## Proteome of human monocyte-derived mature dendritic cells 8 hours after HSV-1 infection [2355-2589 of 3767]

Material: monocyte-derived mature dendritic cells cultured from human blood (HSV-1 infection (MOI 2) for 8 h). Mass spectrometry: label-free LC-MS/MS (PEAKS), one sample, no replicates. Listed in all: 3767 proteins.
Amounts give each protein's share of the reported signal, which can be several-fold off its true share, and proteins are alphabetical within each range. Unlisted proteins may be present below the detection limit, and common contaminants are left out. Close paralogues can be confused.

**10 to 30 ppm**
{"gene_name": "ABCC1", "protein": "Multidrug resistance-associated protein 1", "matched_species": "Homo sapiens"}
{"gene_name": "ABHD6", "protein": "Monoacylglycerol lipase ABHD6", "matched_species": "Homo sapiens"}
{"gene_name": "ACADSB", "protein": "Short/branched chain specific acyl-CoA dehydrogenase, mitochondrial", "matched_species": "Homo sapiens"}
{"gene_name": "ACP2", "protein": "Lysosomal acid phosphatase", "matched_species": "Homo sapiens"}
{"gene_name": "ADAM9", "protein": "Disintegrin and metalloproteinase domain-containing protein 9", "matched_species": "Homo sapiens"}
{"gene_name": "ADCY7", "protein": "Adenylate cyclase type 7", "matched_species": "Homo sapiens"}
{"gene_name": "ADI1", "protein": "Acireductone dioxygenase", "matched_species": "Homo sapiens"}
{"gene_name": "ALAS1", "protein": "5-aminolevulinate synthase, non-specific, mitochondrial", "matched_species": "Homo sapiens"}
{"gene_name": "ALDH1A1", "protein": "Aldehyde dehydrogenase 1A1", "matched_species": "Homo sapiens"}
{"gene_name": "ALDH5A1", "protein": "Succinate-semialdehyde dehydrogenase mitochondrial", "matched_species": "Homo sapiens"}
{"gene_name": "ANKRD13A", "protein": "Ankyrin repeat domain-containing protein 13A", "matched_species": "Homo sapiens"}
{"gene_name": "AP1S1", "protein": "AP-1 complex subunit sigma-1A", "matched_species": "Homo sapiens"}
{"gene_name": "APIP", "protein": "Methylthioribulose-1-phosphate dehydratase", "matched_species": "Homo sapiens"}
{"gene_name": "ARFIP1", "protein": "Arfaptin-1", "matched_species": "Homo sapiens"}
{"gene_name": "ARHGAP18", "protein": "Rho GTPase-activating protein 18", "matched_species": "Homo sapiens"}
{"gene_name": "ARHGAP4", "protein": "Rho GTPase-activating protein 4", "matched_species": "Homo sapiens"}
{"gene_name": "ARHGEF7", "protein": "Rho guanine nucleotide exchange factor 7", "matched_species": "Homo sapiens"}
{"gene_name": "ARMC10", "protein": "Armadillo repeat-containing protein 10", "matched_species": "Homo sapiens"}
{"gene_name": "ARMH3", "protein": "Armadillo-like helical domain-containing protein 3", "matched_species": "Homo sapiens"}
{"gene_name": "ARPC1A", "protein": "Actin-related protein 2/3 complex subunit 1A", "matched_species": "Homo sapiens"}
{"gene_name": "ATP2B4", "protein": "Plasma membrane calcium-transporting ATPase 4", "matched_species": "Homo sapiens"}
{"gene_name": "ATXN10", "protein": "Ataxin-10", "matched_species": "Homo sapiens"}
{"gene_name": "BAG4", "protein": "BAG family molecular chaperone regulator 4", "matched_species": "Homo sapiens"}
{"gene_name": "BAG5", "protein": "BAG family molecular chaperone regulator 5", "matched_species": "Homo sapiens"}
{"gene_name": "BAIAP2", "protein": "BAR/IMD domain-containing adapter protein 2", "matched_species": "Homo sapiens"}
{"gene_name": "C18orf8", "protein": "Regulator of MON1-CCZ1", "matched_species": "Homo sapiens"}
{"gene_name": "CARD9", "protein": "Caspase recruitment domain-containing protein 9", "matched_species": "Homo sapiens"}
{"gene_name": "CARS2", "protein": "Probable cysteine--tRNA ligase, mitochondrial", "matched_species": "Homo sapiens"}
{"gene_name": "CCDC93", "protein": "Coiled-coil domain-containing protein 93", "matched_species": "Homo sapiens"}
{"gene_name": "CCL17", "protein": "C-C motif chemokine 17", "matched_species": "Homo sapiens"}
{"gene_name": "CD82", "protein": "CD82 antigen", "matched_species": "Homo sapiens"}
{"gene_name": "CDK11A", "protein": "Cyclin-dependent kinase 11A", "matched_species": "Homo sapiens"}
{"gene_name": "CDS2", "protein": "Phosphatidate cytidylyltransferase 2", "matched_species": "Homo sapiens"}
{"gene_name": "CELF1", "protein": "CUG triplet repeat RNA binding protein 1 isoform CRA_c", "matched_species": "Homo sapiens"}
{"gene_name": "CERT1", "protein": "Ceramide transfer protein", "matched_species": "Homo sapiens"}
{"gene_name": "CHMP6", "protein": "Charged multivesicular body protein 6", "matched_species": "Homo sapiens"}
{"gene_name": "CNOT3", "protein": "CCR4-NOT transcription complex subunit 3", "matched_species": "Homo sapiens"}
{"gene_name": "COA6", "protein": "Cytochrome c oxidase assembly factor 6 homolog", "matched_species": "Homo sapiens"}
{"gene_name": "COG3", "protein": "Conserved oligomeric Golgi complex subunit 3", "matched_species": "Homo sapiens"}
{"gene_name": "COPS7B", "protein": "COP9 signalosome complex subunit 7b", "matched_species": "Homo sapiens"}
{"gene_name": "COQ9", "protein": "Ubiquinone biosynthesis protein COQ9, mitochondrial", "matched_species": "Homo sapiens"}
{"gene_name": "CPSF3", "protein": "Cleavage and polyadenylation specificity factor subunit 3", "matched_species": "Homo sapiens"}
{"gene_name": "CTDP1", "protein": "RNA polymerase II subunit A C-terminal domain phosphatase", "matched_species": "Homo sapiens"}
{"gene_name": "CUL4A", "protein": "Cullin-4A", "matched_species": "Homo sapiens"}
{"gene_name": "CYP20A1", "protein": "Cytochrome P450 20A1", "matched_species": "Homo sapiens"}
{"gene_name": "DAPP1", "protein": "Dual adapter for phosphotyrosine and 3-phosphotyrosine and 3-phosphoinositide", "matched_species": "Homo sapiens"}
{"gene_name": "DCTN3", "protein": "Dynactin subunit 3", "matched_species": "Homo sapiens"}
{"gene_name": "DDX39A", "protein": "ATP-dependent RNA helicase DDX39A", "matched_species": "Homo sapiens"}
{"gene_name": "DENND10", "protein": "DENN domain-containing protein 10", "matched_species": "Homo sapiens"}
{"gene_name": "DHX32", "protein": "Putative pre-mRNA-splicing factor ATP-dependent RNA helicase DHX32", "matched_species": "Homo sapiens"}
{"gene_name": "DIAPH2", "protein": "Diaphanous homolog 2 (Drosophila) isoform CRA_c", "matched_species": "Homo sapiens"}
{"gene_name": "DNAJC8", "protein": "DnaJ homolog subfamily C member 8", "matched_species": "Homo sapiens"}
{"gene_name": "DOCK6", "protein": "Dedicator of cytokinesis protein 6", "matched_species": "Homo sapiens"}
{"gene_name": "DTD1", "protein": "D-aminoacyl-tRNA deacylase 1", "matched_species": "Homo sapiens"}
{"gene_name": "DUT", "protein": "Deoxyuridine 5'-triphosphate nucleotidohydrolase", "matched_species": "Human herpesvirus 1"}
{"gene_name": "EIF2B3", "protein": "Translation initiation factor eIF2B subunit gamma", "matched_species": "Homo sapiens"}
{"gene_name": "EMC3", "protein": "ER membrane protein complex subunit 3", "matched_species": "Homo sapiens"}
{"gene_name": "EMC4", "protein": "ER membrane protein complex subunit 4", "matched_species": "Homo sapiens"}
{"gene_name": "EMC7", "protein": "Endoplasmic reticulum membrane protein complex subunit 7", "matched_species": "Homo sapiens"}
{"gene_name": "EXOC7", "protein": "Exocyst complex component 7", "matched_species": "Homo sapiens"}
{"gene_name": "FAHD2A", "protein": "Oxaloacetate tautomerase FAHD2A, mitochondrial", "matched_species": "Homo sapiens"}
{"gene_name": "FAM107B", "protein": "Protein FAM107B", "matched_species": "Homo sapiens"}
{"gene_name": "FAM50A", "protein": "Protein FAM50A", "matched_species": "Homo sapiens"}
{"gene_name": "FBXL18", "protein": "F-box/LRR-repeat protein 18", "matched_species": "Homo sapiens"}
{"gene_name": "FCER2", "protein": "Low affinity immunoglobulin epsilon Fc receptor", "matched_species": "Homo sapiens"}
{"gene_name": "FDX1", "protein": "Adrenodoxin, mitochondrial", "matched_species": "Homo sapiens"}
{"gene_name": "FHIP2A", "protein": "FHF complex subunit HOOK interacting protein 2A", "matched_species": "Homo sapiens"}
{"gene_name": "FHL1", "protein": "Four and a half LIM domains protein 1", "matched_species": "Homo sapiens"}
{"gene_name": "FLOT2", "protein": "Flotillin-2", "matched_species": "Homo sapiens"}
{"gene_name": "FN3KRP", "protein": "Ketosamine-3-kinase", "matched_species": "Homo sapiens"}
{"gene_name": "FTH1", "protein": "Ferritin heavy chain", "matched_species": "Homo sapiens"}
{"gene_name": "GALNS", "protein": "N-acetylgalactosamine-6-sulfatase", "matched_species": "Homo sapiens"}
{"gene_name": "GCDH", "protein": "Glutaryl-CoA dehydrogenase, mitochondrial", "matched_species": "Homo sapiens"}
{"gene_name": "GFUS", "protein": "GDP-L-fucose synthase", "matched_species": "Homo sapiens"}
{"gene_name": "gI", "protein": "Envelope glycoprotein I", "matched_species": "Human herpesvirus 1"}
{"gene_name": "GIGYF2", "protein": "GRB10-interacting GYF protein 2", "matched_species": "Homo sapiens"}
{"gene_name": "GIMAP1", "protein": "GTPase IMAP family member 1", "matched_species": "Homo sapiens"}
{"gene_name": "gK", "protein": "Envelope glycoprotein K", "matched_species": "Human herpesvirus 1"}
{"gene_name": "GTF2I", "protein": "General transcription factor II-I", "matched_species": "Homo sapiens"}
{"gene_name": "HAAO", "protein": "3-hydroxyanthranilate 3,4-dioxygenase", "matched_species": "Homo sapiens"}
{"gene_name": "HDHD2", "protein": "Haloacid dehalogenase-like hydrolase domain-containing protein 2", "matched_species": "Homo sapiens"}
{"gene_name": "HEATR5B", "protein": "HEAT repeat-containing protein 5B", "matched_species": "Homo sapiens"}
{"gene_name": "HERC4", "protein": "Probable E3 ubiquitin-protein ligase HERC4", "matched_species": "Homo sapiens"}
{"gene_name": "HEXA", "protein": "Beta-hexosaminidase", "matched_species": "Homo sapiens"}
{"gene_name": "HLA-E", "protein": "HLA class I histocompatibility antigen, alpha chain E", "matched_species": "Homo sapiens"}
{"gene_name": "HSBP1", "protein": "Heat shock factor-binding protein 1", "matched_species": "Homo sapiens"}
{"gene_name": "HSPA2", "protein": "Heat shock-related 70 kDa protein 2", "matched_species": "Homo sapiens"}
{"gene_name": "ICAM3", "protein": "Intercellular adhesion molecule 3", "matched_species": "Homo sapiens"}
{"gene_name": "IFI16", "protein": "Gamma-interferon-inducible protein 16", "matched_species": "Homo sapiens"}
{"gene_name": "IGF2BP2", "protein": "Insulin-like growth factor 2 mRNA-binding protein 2", "matched_species": "Homo sapiens"}
{"gene_name": "IK", "protein": "Protein Red", "matched_species": "Homo sapiens"}
{"gene_name": "IKZF1", "protein": "DNA-binding protein Ikaros", "matched_species": "Homo sapiens"}
{"gene_name": "IMMT", "protein": "MICOS complex subunit MIC60", "matched_species": "Homo sapiens"}
{"gene_name": "INPPL1", "protein": "Phosphatidylinositol 3,4,5-trisphosphate 5-phosphatase 2", "matched_species": "Homo sapiens"}
{"gene_name": "IRF3", "protein": "Interferon regulatory factor 3", "matched_species": "Homo sapiens"}
{"gene_name": "ITPR1", "protein": "Inositol 1,4,5-trisphosphate-gated calcium channel ITPR1", "matched_species": "Homo sapiens"}
{"gene_name": "ITSN2", "protein": "Intersectin-2", "matched_species": "Homo sapiens"}
{"gene_name": "IVD", "protein": "Isovaleryl-CoA dehydrogenase mitochondrial", "matched_species": "Homo sapiens"}
{"gene_name": "JAK2", "protein": "Tyrosine-protein kinase JAK2", "matched_species": "Homo sapiens"}
{"gene_name": "JUNB", "protein": "Transcription factor JunB", "matched_species": "Homo sapiens"}
{"gene_name": "KPNA6", "protein": "Importin subunit alpha-7", "matched_species": "Homo sapiens"}
{"gene_name": "KRAS", "protein": "GTPase KRas", "matched_species": "Homo sapiens"}
{"gene_name": "LANCL2", "protein": "LanC-like protein 2", "matched_species": "Homo sapiens"}
{"gene_name": "LRRC8A", "protein": "Volume-regulated anion channel subunit LRRC8A", "matched_species": "Homo sapiens"}
{"gene_name": "LRRFIP2", "protein": "Leucine-rich repeat flightless-interacting protein 2", "matched_species": "Homo sapiens"}
{"gene_name": "LRRK1", "protein": "Leucine-rich repeat serine/threonine-protein kinase 1", "matched_species": "Homo sapiens"}
{"gene_name": "LYPD3", "protein": "Ly6/PLAUR domain-containing protein 3", "matched_species": "Homo sapiens"}
{"gene_name": "MADD", "protein": "MAP kinase-activating death domain protein", "matched_species": "Homo sapiens"}
{"gene_name": "MAN2B2", "protein": "Alpha-mannosidase", "matched_species": "Homo sapiens"}
{"gene_name": "MAP2K2", "protein": "Dual specificity mitogen-activated protein kinase kinase 2", "matched_species": "Homo sapiens"}
{"gene_name": "MAP3K7", "protein": "Mitogen-activated protein kinase kinase kinase 7", "matched_species": "Homo sapiens"}
{"gene_name": "MBD1", "protein": "Methyl-CpG-binding domain protein 1", "matched_species": "Homo sapiens"}
{"gene_name": "MELTF", "protein": "Melanotransferrin", "matched_species": "Homo sapiens"}
{"gene_name": "METAP2", "protein": "Methionine aminopeptidase 2", "matched_species": "Homo sapiens"}
{"gene_name": "MLEC", "protein": "Malectin", "matched_species": "Homo sapiens"}
{"gene_name": "MLYCD", "protein": "Malonyl-CoA decarboxylase, mitochondrial", "matched_species": "Homo sapiens"}
{"gene_name": "MPC2", "protein": "Mitochondrial pyruvate carrier", "matched_species": "Homo sapiens"}
{"gene_name": "MRPL11", "protein": "Large ribosomal subunit protein uL11m", "matched_species": "Homo sapiens"}
{"gene_name": "MRPL24", "protein": "Large ribosomal subunit protein uL24m", "matched_species": "Homo sapiens"}
{"gene_name": "MRPL37", "protein": "Large ribosomal subunit protein mL37", "matched_species": "Homo sapiens"}
{"gene_name": "MT-ND5", "protein": "NADH-ubiquinone oxidoreductase chain 5", "matched_species": "Homo sapiens"}
{"gene_name": "MTX1", "protein": "Metaxin-1", "matched_species": "Homo sapiens"}
{"gene_name": "MYD88", "protein": "Myeloid differentiation primary response protein MyD88", "matched_species": "Homo sapiens"}
{"gene_name": "MYH6", "protein": "Myosin-6", "matched_species": "Homo sapiens"}
{"gene_name": "N4BP1", "protein": "NEDD4-binding protein 1", "matched_species": "Homo sapiens"}
{"gene_name": "NAA25", "protein": "N-alpha-acetyltransferase 25, NatB auxiliary subunit", "matched_species": "Homo sapiens"}
{"gene_name": "NACA4P", "protein": "Putative nascent polypeptide-associated complex subunit alpha-like protein", "matched_species": "Homo sapiens"}
{"gene_name": "NAPG", "protein": "Gamma-soluble NSF attachment protein", "matched_species": "Homo sapiens"}
{"gene_name": "NASP", "protein": "Nuclear autoantigenic sperm protein", "matched_species": "Homo sapiens"}
{"gene_name": "NCK1", "protein": "SH2/SH3 adapter protein NCK1", "matched_species": "Homo sapiens"}
{"gene_name": "NDUFS2", "protein": "NADH dehydrogenase [ubiquinone] iron-sulfur protein 2, mitochondrial", "matched_species": "Homo sapiens"}
{"gene_name": "NDUFS6", "protein": "NADH dehydrogenase [ubiquinone] iron-sulfur protein 6, mitochondrial", "matched_species": "Homo sapiens"}
{"gene_name": "NENF", "protein": "Neudesin", "matched_species": "Homo sapiens"}
{"gene_name": "NFU1", "protein": "NFU1 iron-sulfur cluster scaffold homolog, mitochondrial", "matched_species": "Homo sapiens"}
{"gene_name": "NHLRC2", "protein": "NHL repeat-containing protein 2", "matched_species": "Homo sapiens"}
{"gene_name": "NMRK1", "protein": "Nicotinamide riboside kinase 1", "matched_species": "Homo sapiens"}
{"gene_name": "NRP1", "protein": "Neuropilin", "matched_species": "Homo sapiens"}
{"gene_name": "NUDCD1", "protein": "NudC domain-containing protein 1", "matched_species": "Homo sapiens"}
{"gene_name": "NUDCD2", "protein": "NudC domain-containing protein 2", "matched_species": "Homo sapiens"}
{"gene_name": "NUP153", "protein": "Nuclear pore complex protein Nup153", "matched_species": "Homo sapiens"}
{"gene_name": "OSBP2", "protein": "Oxysterol-binding protein 2", "matched_species": "Homo sapiens"}
{"gene_name": "OSBPL9", "protein": "Oxysterol-binding protein-related protein 9", "matched_species": "Homo sapiens"}
{"gene_name": "OVCA2", "protein": "Esterase OVCA2", "matched_species": "Homo sapiens"}
{"gene_name": "PAFAH1B3", "protein": "Platelet-activating factor acetylhydrolase IB subunit alpha1", "matched_species": "Homo sapiens"}
{"gene_name": "PALM2AKAP2", "protein": "PALM2-AKAP2 fusion protein", "matched_species": "Homo sapiens"}
{"gene_name": "PAN3", "protein": "PAN2-PAN3 deadenylation complex subunit PAN3", "matched_species": "Homo sapiens"}
{"gene_name": "PAXX", "protein": "Protein PAXX", "matched_species": "Homo sapiens"}
{"gene_name": "PCYOX1", "protein": "Prenylcysteine oxidase 1", "matched_species": "Homo sapiens"}
{"gene_name": "PCYT2", "protein": "Ethanolamine-phosphate cytidylyltransferase", "matched_species": "Homo sapiens"}
{"gene_name": "PDHX", "protein": "Pyruvate dehydrogenase protein X component, mitochondrial", "matched_species": "Homo sapiens"}
{"gene_name": "PDLIM2", "protein": "PDZ and LIM domain protein 2", "matched_species": "Homo sapiens"}
{"gene_name": "PIGS", "protein": "GPI-anchor transamidase component PIGS", "matched_species": "Homo sapiens"}
{"gene_name": "PIK3CD", "protein": "Phosphatidylinositol 4 5-bisphosphate 3-kinase catalytic subunit delta isoform", "matched_species": "Homo sapiens"}
{"gene_name": "PIK3R5", "protein": "Phosphoinositide 3-kinase regulatory subunit 5", "matched_species": "Homo sapiens"}
{"gene_name": "PITHD1", "protein": "PITH domain-containing protein 1", "matched_species": "Homo sapiens"}
{"gene_name": "PITPNM1", "protein": "Membrane-associated phosphatidylinositol transfer protein 1", "matched_species": "Homo sapiens"}
{"gene_name": "PLRG1", "protein": "Pleiotropic regulator 1", "matched_species": "Homo sapiens"}
{"gene_name": "PML", "protein": "Protein PML", "matched_species": "Homo sapiens"}
{"gene_name": "PMPCB", "protein": "Mitochondrial-processing peptidase subunit beta", "matched_species": "Homo sapiens"}
{"gene_name": "POLDIP3", "protein": "Polymerase delta-interacting protein 3", "matched_species": "Homo sapiens"}
{"gene_name": "POLG", "protein": "DNA polymerase subunit gamma-1", "matched_species": "Homo sapiens"}
{"gene_name": "POLR2A", "protein": "DNA-directed RNA polymerase II subunit RPB1", "matched_species": "Homo sapiens"}
{"gene_name": "PPID", "protein": "Peptidyl-prolyl cis-trans isomerase D", "matched_species": "Homo sapiens"}
{"gene_name": "PPP4R1", "protein": "Serine/threonine-protein phosphatase 4 regulatory subunit 1", "matched_species": "Homo sapiens"}
{"gene_name": "PPP4R2", "protein": "Serine/threonine-protein phosphatase 4 regulatory subunit 2", "matched_species": "Homo sapiens"}
{"gene_name": "PPP6R3", "protein": "Serine/threonine-protein phosphatase 6 regulatory subunit 3", "matched_species": "Homo sapiens"}
{"gene_name": "PRKAG1", "protein": "5'-AMP-activated protein kinase subunit gamma-1", "matched_species": "Homo sapiens"}
{"gene_name": "PRPF6", "protein": "Pre-mRNA-processing factor 6", "matched_species": "Homo sapiens"}
{"gene_name": "PSIP1", "protein": "PC4 and SFRS1-interacting protein", "matched_species": "Homo sapiens"}
{"gene_name": "PXN", "protein": "Paxillin", "matched_species": "Homo sapiens"}
{"gene_name": "QARS1", "protein": "Glutamine--tRNA ligase", "matched_species": "Homo sapiens"}
{"gene_name": "QRICH1", "protein": "Transcriptional regulator QRICH1", "matched_species": "Homo sapiens"}
{"gene_name": "RABGEF1", "protein": "Rab5 GDP/GTP exchange factor", "matched_species": "Homo sapiens"}
{"gene_name": "RAD50", "protein": "DNA repair protein RAD50", "matched_species": "Homo sapiens"}
{"gene_name": "RANBP10", "protein": "Ran-binding protein 10", "matched_species": "Homo sapiens"}
{"gene_name": "RASA1", "protein": "Ras GTPase-activating protein 1", "matched_species": "Homo sapiens"}
{"gene_name": "RBM7", "protein": "RNA binding motif protein 7 isoform CRA_c", "matched_species": "Homo sapiens"}
{"gene_name": "RPIA", "protein": "Ribose-5-phosphate isomerase", "matched_species": "Homo sapiens"}
{"gene_name": "SAP30BP", "protein": "SAP30-binding protein", "matched_species": "Homo sapiens"}
{"gene_name": "SARS2", "protein": "Serine--tRNA ligase mitochondrial", "matched_species": "Homo sapiens"}
{"gene_name": "SCAF4", "protein": "SR-related and CTD-associated factor 4", "matched_species": "Homo sapiens"}
{"gene_name": "SCAMP1", "protein": "Secretory carrier-associated membrane protein 1", "matched_species": "Homo sapiens"}
{"gene_name": "SCIN", "protein": "Scinderin", "matched_species": "Homo sapiens"}
{"gene_name": "SCYL2", "protein": "SCY1-like protein 2", "matched_species": "Homo sapiens"}
{"gene_name": "SERPINH1", "protein": "Serpin H1", "matched_species": "Homo sapiens"}
{"gene_name": "SHC1", "protein": "SHC-transforming protein 1", "matched_species": "Homo sapiens"}
{"gene_name": "SLAMF7", "protein": "SLAM family member 7", "matched_species": "Homo sapiens"}
{"gene_name": "SLC25A35", "protein": "Solute carrier family 25 member 35", "matched_species": "Homo sapiens"}
{"gene_name": "SMARCC1", "protein": "SWI/SNF complex subunit SMARCC1", "matched_species": "Homo sapiens"}
{"gene_name": "SMC1A", "protein": "Structural maintenance of chromosomes protein 1A", "matched_species": "Homo sapiens"}
{"gene_name": "SMNDC1", "protein": "Survival of motor neuron-related-splicing factor 30", "matched_species": "Homo sapiens"}
{"gene_name": "SMU1", "protein": "WD40 repeat-containing protein SMU1", "matched_species": "Homo sapiens"}
{"gene_name": "SNX4", "protein": "Sorting nexin-4", "matched_species": "Homo sapiens"}
{"gene_name": "SNX8", "protein": "Sorting nexin-8", "matched_species": "Homo sapiens"}
{"gene_name": "SPTLC1", "protein": "Serine palmitoyltransferase 1", "matched_species": "Homo sapiens"}
{"gene_name": "SRSF10", "protein": "Serine/arginine-rich splicing factor 10", "matched_species": "Homo sapiens"}
{"gene_name": "STAU1", "protein": "Double-stranded RNA-binding protein Staufen homolog 1", "matched_species": "Homo sapiens"}
{"gene_name": "STMN1", "protein": "Stathmin", "matched_species": "Homo sapiens"}
{"gene_name": "STX8", "protein": "Syntaxin-8", "matched_species": "Homo sapiens"}
{"gene_name": "TBC1D10B", "protein": "TBC1 domain family member 10B", "matched_species": "Homo sapiens"}
{"gene_name": "TBC1D15", "protein": "TBC1 domain family member 15", "matched_species": "Homo sapiens"}
{"gene_name": "TBL1XR1", "protein": "F-box-like/WD repeat-containing protein TBL1XR1", "matched_species": "Homo sapiens"}
{"gene_name": "TFCP2", "protein": "Alpha-globin transcription factor CP2", "matched_species": "Homo sapiens"}
{"gene_name": "THUMPD1", "protein": "THUMP domain-containing protein 1", "matched_species": "Homo sapiens"}
{"gene_name": "TIAL1", "protein": "Nucleolysin TIAR", "matched_species": "Homo sapiens"}
{"gene_name": "TIAM1", "protein": "Rho guanine nucleotide exchange factor TIAM1", "matched_species": "Homo sapiens"}
{"gene_name": "TIMMDC1", "protein": "Complex I assembly factor TIMMDC1, mitochondrial", "matched_species": "Homo sapiens"}
{"gene_name": "TJP2", "protein": "Tight junction protein 2", "matched_species": "Homo sapiens"}
{"gene_name": "TM6SF1", "protein": "Transmembrane 6 superfamily member 1", "matched_species": "Homo sapiens"}
{"gene_name": "TMEM30A", "protein": "Cell cycle control protein 50A", "matched_species": "Homo sapiens"}
{"gene_name": "TOP2B", "protein": "DNA topoisomerase 2", "matched_species": "Homo sapiens"}
{"gene_name": "TPD52", "protein": "Tumor protein D52", "matched_species": "Homo sapiens"}
{"gene_name": "TRAF6", "protein": "TNF receptor-associated factor 6", "matched_species": "Homo sapiens"}
{"gene_name": "TRAPPC11", "protein": "Trafficking protein particle complex subunit 11", "matched_species": "Homo sapiens"}
{"gene_name": "TRAPPC4", "protein": "Trafficking protein particle complex subunit 4", "matched_species": "Homo sapiens"}
{"gene_name": "TRMT112", "protein": "Multifunctional methyltransferase subunit TRM112-like protein", "matched_species": "Homo sapiens"}
{"gene_name": "TRRAP", "protein": "Transformation/transcription domain-associated protein", "matched_species": "Homo sapiens"}
{"gene_name": "TXNDC9", "protein": "Thioredoxin domain-containing protein 9", "matched_species": "Homo sapiens"}
{"gene_name": "UBTF", "protein": "Nucleolar transcription factor 1", "matched_species": "Homo sapiens"}
{"gene_name": "UEVLD", "protein": "Ubiquitin-conjugating enzyme E2 variant 3", "matched_species": "Homo sapiens"}
{"gene_name": "UNC13D", "protein": "Protein unc-13 homolog D", "matched_species": "Homo sapiens"}
{"gene_name": "USP14", "protein": "Ubiquitin carboxyl-terminal hydrolase 14", "matched_species": "Homo sapiens"}
{"gene_name": "USP24", "protein": "Ubiquitin carboxyl-terminal hydrolase 24", "matched_species": "Homo sapiens"}
{"gene_name": "VAMP8", "protein": "Vesicle-associated membrane protein 8", "matched_species": "Homo sapiens"}
{"gene_name": "VAT1L", "protein": "Synaptic vesicle membrane protein VAT-1 homolog-like", "matched_species": "Homo sapiens"}
{"gene_name": "VDAC2", "protein": "Voltage-dependent anion-selective channel protein 2", "matched_species": "Homo sapiens"}
{"gene_name": "VPS25", "protein": "Vacuolar protein-sorting-associated protein 25", "matched_species": "Homo sapiens"}
{"gene_name": "WDR11", "protein": "WD repeat-containing protein 11", "matched_species": "Homo sapiens"}
{"gene_name": "WDR5", "protein": "WD repeat-containing protein 5", "matched_species": "Homo sapiens"}
{"gene_name": "WDR6", "protein": "tRNA (34-2'-O)-methyltransferase regulator WDR6", "matched_species": "Homo sapiens"}
{"gene_name": "WFS1", "protein": "Wolframin", "matched_species": "Homo sapiens"}
{"gene_name": "YIPF3", "protein": "Protein YIPF3", "matched_species": "Homo sapiens"}
{"gene_name": "YME1L1", "protein": "ATP-dependent zinc metalloprotease YME1L1", "matched_species": "Homo sapiens"}
{"gene_name": "YTHDF3", "protein": "YTH domain family member 3 isoform CRA_a", "matched_species": "Homo sapiens"}
{"gene_name": "ZRANB2", "protein": "Zinc finger Ran-binding domain-containing protein 2", "matched_species": "Homo sapiens"}